**Homo sapiens Small ribosomal subunit protein uS14m (MRPS14) [O60783] (entries 1 to 238 of 477)**

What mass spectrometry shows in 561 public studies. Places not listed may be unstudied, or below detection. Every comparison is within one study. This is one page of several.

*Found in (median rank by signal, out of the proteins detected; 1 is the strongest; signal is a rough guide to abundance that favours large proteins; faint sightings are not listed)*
* germinal vesicle oocytes — no. 310 of 6000 (1 study)
* 2-cell embryo — no. 330 of 6100 (1 study)
* blastocyst — no. 470 of 5800 (1 study)
* pelvis bone marrow — no. 480 of 5500 (1 study)
* vertebra bone marrow — no. 580 of 5400 (1 study)
* induced hepatocytes — no. 670 of 5900 (1 study)
* PEO1 cells — no. 730 of 6300 (1 study)
* OV231 cells — no. 870 of 7200 (1 study)
* VL-17A cells — no. 940 of 6100 (1 study)
* Merkel cell carcinoma xenograft tumor (Homo sapiens with Mus musculus) — no. 1900 of 11000 (1 study)
* hippocampus — no. 1300 of 5300 (1 study)
* teratoma — no. 1100 of 3400 (1 study)
* OV81.2 cells — no. 1600 of 7200 (1 study)
* KYSE-270 cells — no. 1700 of 8300 (1 study)
* bone marrow plasma cells — no. 1200 of 3900 (1 study)
* MD55A3 cells — no. 1800 of 7700 (1 study)
* soleus muscle — no. 1500 of 5800 (1 study)
* HSC-6 cells — no. 1200 of 3200 (1 study)
* cardiac organoids — no. 1600 of 5200 (2 studies, 1300 to 1800)
* amniotic fluid cells — no. 1100 of 2700 (1 study)
* SCC-25 cells — no. 1300 of 3300 (1 study)
* EBC-1 cells — no. 1900 of 7100 (1 study)
* CA1 region of hippocampus — no. 1700 of 5300 (1 study)
* jejunal enterocytes — no. 1800 of 6200 (1 study)
* T-REx-293 cells — no. 2200 of 8900 (1 study)
* MCF10A cells — no. 2000 of 7200 (5 studies, 1700 to 4700)
* jejunal enteroids — no. 1900 of 6700 (1 study)
* hepatocyte-like cells — no. 1400 of 3300 (1 study)
* HepaRG cells — no. 1200 of 2400 (1 study)
* skeletal muscle fibers — no. 1100 of 2200 (1 study)
* LS174T cells — no. 1900 of 6000 (1 study)
* iPSC-derived cardiomyocytes — no. 1900 of 6000 (5 studies, 1100 to 3500)
* hepatic progenitor cells — no. 1400 of 3400 (1 study)
* IMR-90 cells — no. 2200 of 7500 (1 study)
* BLM cells — no. 2300 of 7700 (1 study)
* ES-2 cells — no. 1800 of 4800 (1 study)
* skull bone marrow — no. 1700 of 4300 (1 study)
* SK-N-BE(2)-C cells — no. 1800 of 4700 (1 study)
* SK-MEL-28 cells — no. 2800 of 11000 (1 study)
* HepG2 cells — no. 2300 of 7400 (14 studies, middle half 1800 to 3000)
* Huh7 xenograft tumor (Homo sapiens with Mus musculus) — no. 1800 of 4400 (1 study)
* OVSAHO cells — no. 1900 of 5000 (1 study)
* skin organoid epidermis — no. 2300 of 7100 (1 study)
* interventricular septum — no. 2000 of 5400 (1 study)
* glioblastoma primary cells — no. 1600 of 3200 (1 study)
* OE33 cells — no. 2000 of 5500 (1 study)
* heart — no. 1800 of 4200 (3 studies, 1800 to 2500)
* SUIT-2.028 cells — no. 1200 of 1700 (1 study)
* SK-MEL-2 cells — no. 2300 of 6600 (1 study)
* mobilized peripheral blood CD34+ cells — no. 2600 of 8300 (1 study)
* differentiated neural progenitor cells — no. 2200 of 5900 (1 study)
* H1299 cells — no. 2400 of 7300 (3 studies, 2400 to 4900)
* jejunal mucosa — no. 2300 of 6400 (1 study)
* CuFi-5 cells — no. 1700 of 3700 (1 study)
* microglia — no. 2500 of 7200 (1 study)
* prostate cancer cells — no. 2600 of 8400 (2 studies)
* QBI-293 cells — no. 2400 of 7000 (1 study)
* leukemic stem/progenitor cells — no. 2600 of 7800 (1 study)
* rectal cancer — no. 1900 of 4000 (1 study)
* cardiac microtissue — no. 1700 of 3300 (1 study)
* HEK293T cells (Homo sapiens with Severe acute respiratory syndrome coronavirus 2) — no. 2100 of 5200 (1 study)
* enteroids — no. 2300 of 6300 (1 study)
* A431 cells — no. 2300 of 6200 (2 studies, 1800 to 2800)
* pelvis — no. 2200 of 5400 (1 study)
* IGROV1 cells — no. 2100 of 5200 (1 study)
* intestine — no. 1500 of 2600 (1 study)
* skin fibroblasts — no. 2200 of 5700 (3 studies, 1900 to 3000)
* right atrial appendage — no. 1900 of 3900 (1 study)
* heart left ventricle — no. 2500 of 6800 (2 studies, 2200 to 2900)
* CD8+ CAR-T cells — no. 2500 of 6400 (1 study)
* HaCaT cells — no. 2400 of 6200 (4 studies, 820 to 3600)
* HEK293 cells — no. 2500 of 6700 (32 studies, middle half 1800 to 3100)
* C3A cells — no. 1800 of 3400 (1 study)
* cultured cancer cells — no. 2800 of 8300 (1 study)
* prostate tumor orthograft (Homo sapiens with Mus musculus) — no. 1700 of 3000 (1 study)
* tonsil — no. 2200 of 5000 (1 study)
* stem cell-derived islets — no. 2100 of 4700 (1 study)
* adrenal gland — no. 2500 of 6300 (1 study)
* right atrium — no. 2300 of 5200 (2 studies, 2100 to 2400)
* Flp-In T-REx 293 cells — no. 2900 of 8300 (1 study)
* KURAMOCHI cells — no. 2200 of 5100 (1 study)
* keratinocytes — no. 2000 of 4000 (2 studies, 1300 to 2700)
* HMy2.C1R cells — no. 2800 of 7700 (1 study)
* lung microvascular endothelial cells — no. 2200 of 4600 (1 study)
* NCI-H2030 cells — no. 2400 of 5600 (2 studies, 2200 to 2600)
* hepatocytes — no. 2300 of 5100 (3 studies, 2100 to 2500)
* CaOV3 cells — no. 2300 of 5000 (1 study)
* myocardium — no. 1700 of 2800 (1 study)
* liver sinusoidal endothelial cells — no. 2700 of 6800 (1 study)
* BE(2)-C cells — no. 2400 of 5400 (2 studies, 2300 to 2500)
* KM12 cells — no. 2700 of 6700 (1 study)
* LP-1 cells — no. 3000 of 8100 (1 study)
* KM12C cells — no. 2700 of 6800 (1 study)
* kidney organoids — no. 2100 of 4200 (1 study)
* KM12SM cells — no. 2700 of 6700 (1 study)
* bronchial epithelial cells — no. 2000 of 3700 (1 study)
* BT-20 cells — no. 2600 of 6000 (2 studies, 1300 to 3900)
* K562 cells — no. 2600 of 6200 (13 studies, middle half 2500 to 3700)
* left atrium — no. 2400 of 5300 (1 study)
* Ramos cells — no. 2500 of 5500 (4 studies, 1100 to 3200)
* induced neurons — no. 2900 of 7600 (3 studies, 2800 to 4100)
* SeAx cells — no. 2000 of 3500 (1 study)
* NCI-H23 cells — no. 2500 of 5400 (2 studies, 1600 to 3500)
* glioblastoma stem cells — no. 1700 of 2500 (1 study)
* MCF7 cells — no. 2800 of 6400 (14 studies, middle half 2200 to 3300)
* SK-MEL-147 cells — no. 3100 of 8000 (1 study)
* AMO-1 cells — no. 2500 of 5300 (1 study)
* SK-HEP-1 cells — no. 2100 of 3600 (1 study)
* bone marrow mesenchymal stem cells — no. 2900 of 7100 (1 study)
* giant cell tumor of bone cells — no. 2900 of 7000 (1 study)
* NIH:OVCAR-3 cells — no. 2500 of 4900 (1 study)
* embryonic stem cells — no. 2800 of 6200 (4 studies, 1800 to 5700)
* AML cells — no. 2700 of 6000 (3 studies, 2400 to 2800)
* Kasumi-1 cells — no. 2500 of 5200 (2 studies, 1500 to 3500)
* MM.1S cells — no. 2600 of 5400 (5 studies, 2000 to 3900)
* skeletal muscle — no. 2000 of 3300 (2 studies, 1100 to 2900)
* BT40 cells — no. 2400 of 4600 (1 study)
* COR-L24 cells — no. 3300 of 8500 (1 study)
* U-87 MG cells — no. 3000 of 7400 (1 study)
* kidney — no. 2100 of 3500 (2 studies, 1100 to 3100)
* patient-derived tumoroids — no. 2900 of 6600 (1 study)
* endothelial colony forming cells — no. 3300 of 8300 (1 study)
* Huh7 cells — no. 3100 of 7400 (9 studies, middle half 3000 to 4200)
* OVCAR-3 cells — no. 3300 of 8700 (2 studies, 1600 to 5100)
* SK-MEL-239 cells — no. 2500 of 4700 (1 study)
* PC-3 cells — no. 3200 of 7500 (4 studies, 1500 to 6000)
* iPSC-derived neurons — no. 3200 of 7500 (4 studies, 2500 to 3900)
* hematopoietic stem cells — no. 2200 of 3500 (1 study)
* H460 cells — no. 3000 of 6500 (1 study)
* iPSC-derived midbrain dopaminergic neurons — no. 3000 of 6800 (2 studies, 2000 to 4000)
* HEK293T cells — no. 2800 of 6000 (24 studies, middle half 2300 to 3100)
* A375 cells — no. 2700 of 5500 (7 studies, 2000 to 4200)
* fibroblasts — no. 3200 of 7600 (1 study)
* A2780 cells — no. 3100 of 7300 (3 studies, 1500 to 3700)
* NCI-H660 cells — no. 3600 of 9500 (1 study)
* granulosa cells — no. 2300 of 4000 (2 studies, 1500 to 3100)
* SK-BR-3 cells — no. 2100 of 3200 (1 study)
* HGEK-16 gingival keratinocytes — no. 2100 of 3100 (1 study)
* CD4+ CAR-T cells — no. 2700 of 5100 (1 study)
* OMM2.5 cells — no. 2200 of 3400 (1 study)
* TT cells — no. 3400 of 8100 (1 study)
* Panc-1 cells — no. 3300 of 7800 (3 studies, 2900 to 4700)
* MDA-MB-415 cells — no. 2400 of 4000 (1 study)
* urothelial tumoroids — no. 2300 of 3800 (1 study)
* HAP1 cells — no. 3100 of 6700 (4 studies, 1700 to 4000)
* JHOC-5 cells — no. 3100 of 6900 (2 studies, 2100 to 4100)
* 22Rv1 cells — no. 2700 of 5200 (5 studies, 1100 to 4500)
* hepatocyte spheroids — no. 2100 of 3100 (1 study)
* THP-1 cells — no. 3000 of 6100 (9 studies, middle half 2600 to 3700)
* prostate cancer organoids — no. 3200 of 7100 (1 study)
* mesenchymal stem cells — no. 2700 of 5100 (2 studies, 1100 to 4300)
* KG-1 cells — no. 3000 of 6000 (1 study)
* RPMI-8226 cells — no. 3000 of 6200 (2 studies, 2800 to 3200)
* THP-1 macrophages — no. 2900 of 5500 (2 studies, 2800 to 2900)
* A549 cells — no. 3200 of 7100 (18 studies, middle half 2800 to 3900)
* ChiPS4 cells — no. 2400 of 3900 (1 study)
* osteosarcoma cells — no. 3300 of 7100 (1 study)
* HMC3 cells — no. 3500 of 8100 (2 studies, 2600 to 4400)
* PSN1 cells — no. 3700 of 8900 (1 study)
* induced pluripotent stem cells — no. 3400 of 7900 (11 studies, middle half 2800 to 4300)
* NCI-H1975 cells — no. 3500 of 7900 (1 study)
* imBMEP-A cells — no. 2300 of 3500 (1 study)
* DLD-1 cells — no. 3800 of 9300 (2 studies, 3000 to 4500)
* OCI-AML2 cells — no. 2800 of 5200 (2 studies, 2300 to 3400)
* THP-1 cells (Homo sapiens with Semliki Forest virus) — no. 2700 of 4900 (1 study)
* RH36 cells — no. 2600 of 4300 (1 study)
* MEG-01 cells — no. 3400 of 7300 (2 studies, 3100 to 3600)
* HL-60 cells — no. 2900 of 5400 (3 studies, 1100 to 2900)
* NCI-H292 cells — no. 3000 of 6000 (1 study)
* A549-ACE2 cells (Homo sapiens with Severe acute respiratory syndrome-related coronavirus) — no. 3000 of 5700 (1 study)
* dermal microvascular endothelial cells — no. 3200 of 6500 (1 study)
* umbilical vein endothelial cells — no. 3000 of 5900 (2 studies, 2900 to 3200)
* pancreatic cancer cells — no. 3000 of 5900 (2 studies, 2400 to 3700)
* CD4+ T cells — no. 3500 of 7700 (2 studies, 2300 to 4700)
* 1321N1 cells — no. 4100 of 11000 (1 study)
* OCI-AML5 cells — no. 3100 of 5900 (1 study)
* LS180 cells — no. 4200 of 11000 (1 study)
* SUM159PT cells — no. 3200 of 6400 (2 studies, 2200 to 4200)
* acute myeloid leukemia cells — no. 2600 of 4300 (1 study)
* A549-ACE2 cells (Homo sapiens with Severe acute respiratory syndrome coronavirus 2) — no. 3000 of 5400 (2 studies, 2900 to 3000)
* ERα-CALUX cells — no. 2800 of 4700 (1 study)
* left ventricle — no. 2800 of 5000 (5 studies, 2200 to 4600)
* BeWo b30 cells — no. 2600 of 4000 (1 study)
* 143B cells — no. 2700 of 4500 (1 study)
* osteoblasts — no. 3400 of 7100 (1 study)
* HCT116 cells — no. 3100 of 5900 (20 studies, middle half 2700 to 3800)
* H4 neuroglioma cells — no. 2400 of 3500 (1 study)
* dermal fibroblasts — no. 3200 of 6200 (2 studies, 2700 to 3700)
* ME-1 cells — no. 3100 of 5800 (1 study)
* HSMM-C3 cells — no. 2600 of 4100 (1 study)
* SH-SY5Y cells — no. 3500 of 7500 (9 studies, middle half 2900 to 4000)
* MDA-MB-231 cells — no. 3000 of 5400 (10 studies, middle half 2700 to 3400)
* endometrium — no. 2600 of 4000 (1 study)
* iPSC-derived cardiomyocyte differentiation culture — no. 2700 of 4400 (1 study)
* hepatic stellate cells — no. 3300 of 6400 (1 study)
* HT-29 cells — no. 3700 of 8300 (4 studies, 510 to 3900)
* A549-ACE2 cells — no. 3000 of 5400 (2 studies)
* HT-1080 cells — no. 3700 of 8200 (3 studies, 1600 to 6000)
* diffuse intrinsic pontine glioma cells — no. 2500 of 3800 (1 study)
* telencephalic organoids — no. 3200 of 5900 (1 study)
* OPM-2 cells — no. 3700 of 8100 (1 study)
* U2OS cells — no. 3300 of 6500 (8 studies, middle half 3000 to 3800)
* WM239A cells — no. 3500 of 7100 (1 study)
* ML-2 cells — no. 3200 of 5800 (1 study)
* melanoma — no. 2900 of 4800 (1 study)
* kidney cortex — no. 3300 of 6200 (1 study)
* intracellular in epithelial cells (Pseudomonas aeruginosa with Homo sapiens) — no. 2700 of 4200 (1 study)
* iPSC-derived astrocytes — no. 3500 of 6900 (3 studies, 2800 to 4100)
* pluripotent stem cells — no. 3100 of 5600 (1 study)
* Jurkat cells — no. 3600 of 7500 (7 studies, 2300 to 4300)
* RKO cells — no. 3400 of 6600 (4 studies, 2500 to 4200)
* T cells — no. 2800 of 4400 (3 studies, 2500 to 3200)
* brain — no. 3400 of 6300 (1 study)
* SU.86.86 cells — no. 3800 of 7900 (1 study)
* NB4 cells — no. 3000 of 4900 (2 studies, 2600 to 3300)
* OCI-AML3 cells — no. 3000 of 5200 (2 studies, 2300 to 3800)
* N/TERT-1 keratinocytes — no. 3500 of 6900 (1 study)
* Capan-2 cells — no. 3000 of 4900 (1 study)
* synovial fibroblasts — no. 3300 of 6000 (1 study)
* A549 cells (Homo sapiens with Influenza A virus) — no. 3900 of 8600 (3 studies, 2700 to 4800)
* LPS141 cells — no. 3500 of 6600 (1 study)
* NBL-S cells — no. 2700 of 3900 (1 study)
* SK-N-BE(2) cells (Homo sapiens with Human alphaherpesvirus 3) — no. 3200 of 5600 (1 study)
* SIG-M5 cells — no. 3300 of 5800 (1 study)
* double-positive cells — no. 3300 of 5800 (1 study)
* Caco-2 cells — no. 2900 of 4500 (1 study)
* KG-1a cells — no. 3300 of 6000 (1 study)
* lymphoma cell lines — no. 4100 of 9100 (1 study)
* intestinal organoid monolayers (Homo sapiens with microbial community) — no. 3400 of 6300 (1 study)
* PNT1A cells — no. 3100 of 5300 (1 study)
* HFF-1 cells — no. 3200 of 5400 (3 studies, 2400 to 4500)
* BT-474 cells — no. 3900 of 8000 (2 studies, 3800 to 3900)
* OVCAR-8 cells — no. 3400 of 6000 (1 study)
* neurons — no. 3300 of 5800 (1 study)
* iPSC-derived myoblasts — no. 3300 of 5700 (1 study)
* glioma stem cells — no. 4100 of 8500 (2 studies)
* LX-2 cells — no. 3800 of 7300 (2 studies, 3200 to 4400)
* MOLM-13 cells — no. 3400 of 5800 (3 studies, 930 to 3800)